TG 20:5_34:2

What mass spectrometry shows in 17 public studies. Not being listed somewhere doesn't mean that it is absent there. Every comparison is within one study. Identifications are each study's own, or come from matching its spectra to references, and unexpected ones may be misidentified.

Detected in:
• blood plasma (Homo sapiens) | 4 studies
• liver (Mus musculus) | 2 studies
• blood plasma (Mus musculus) | 2 studies
• blood serum (Homo sapiens) | 1 study
• umbilical cord blood plasma (Homo sapiens) | 1 study
• MCF-7 cells (Homo sapiens) | 1 study
• T-47D cells (Homo sapiens) | 1 study
• A549 cells (Homo sapiens) | 1 study
• T3M4 cells (Homo sapiens) | 1 study
• bone marrow-derived macrophages (Mus musculus) | 1 study
• liver tumor (Mus musculus) | 1 study
• white adipose tissue (Myotis lucifugus) | 1 study
• liver (Rattus norvegicus) | 1 study

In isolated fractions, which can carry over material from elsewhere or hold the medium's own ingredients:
• SH-SY5Y cells, endolysosomes (Homo sapiens) | 1 study

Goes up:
• plasma of mice bearing A375 human melanoma xenografts; long-chain triglyceride ketogenic diet vs control diet: 2.3× (n=11)
• plasma of mice bearing A375 human melanoma xenografts; LCT-MCT ketogenic diet vs control diet: 2× (n=10)
• plasma of mice bearing WM3000 human melanoma xenografts; long-chain triglyceride ketogenic diet vs control diet: 6.1× (n=12)
• plasma of mice bearing WM3000 human melanoma xenografts; LCT-MCT ketogenic diet vs control diet: 5.8× (n=12); this study has 3 more such comparisons
• blood plasma of adult male FVB/NJ mice; streptozotocin-induced diabetes (16 weeks) vs non-diabetic vehicle: 2× (n=6)
• bone marrow-derived macrophages from male C57BL/6J mice; acetylated LDL preload vs untreated: 2.2× (n=4)
• bone marrow-derived macrophages from male C57BL/6J mice; TLR3 ligand (48 h) vs untreated: 1.7× (n=4)
• bone marrow-derived macrophages from male C57BL/6J mice; TLR4 ligand (48 h) vs untreated: 3.6× (n=4)
• bone marrow-derived macrophages from male C57BL/6J mice; TLR2 ligand (48 h) vs no ligand, both preloaded with acetylated LDL: 1.6× (n=4); this study has 4 more such comparisons
• liver of adult male C57BL/6N mice; high fat diet vs control diet, both PBS injected: 4.3× (n=4)
• human MCF-7 breast cancer cells; giredestrant (1 nM, 7 days) vs DMSO: 2.1× (n=4)
• human MCF-7 breast cancer cells; giredestrant plus palbociclib (7 days) vs DMSO: 3.4× (n=4)

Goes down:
• liver of adult male mice; chronic 10% CCl4 vs olive oil control: 2.1× (n=6)